Arachidonate 5-lipoxygenase (ALOX5) in Sus scrofa

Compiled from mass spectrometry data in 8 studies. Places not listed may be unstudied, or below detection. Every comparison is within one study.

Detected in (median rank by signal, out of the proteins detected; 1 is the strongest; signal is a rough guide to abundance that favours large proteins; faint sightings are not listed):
* pancreas [rank 1400 of 6900 (1 study)]
* lung [rank 1900 of 6100 (1 study)]
* airway leukocytes [rank 1600 of 2400 (1 study)]
* cecum [rank 2000 of 3500 (1 study)]
* lung [rank 2800 of 4600 (1 study)]
* anterior pituitary cells [rank 3400 of 6400 (1 study)]
* pancreatic ductal organoids [rank 4700 of 8300 (1 study)]

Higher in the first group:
* backfat of Ningxiang barrow pigs | 360 days vs 60 days of age | 1.4-fold (n=3)